mlt-3 (SAM domain-containing protein), Caenorhabditis elegans

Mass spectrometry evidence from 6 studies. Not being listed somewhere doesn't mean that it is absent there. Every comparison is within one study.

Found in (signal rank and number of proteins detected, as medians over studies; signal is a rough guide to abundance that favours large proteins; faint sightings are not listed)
* whole organism [no. 2600 of 4900 (3 studies, 2300 to 3400)]
* young adult [no. 2700 of 5200 (2 studies, 2300 to 3200)]

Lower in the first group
* added Sip1 vs no added chaperone, in soluble fraction of lysate from non-synchronized hsp-17 deletion Caenorhabditis elegans heated at 37 °C: 1.7× (n=4)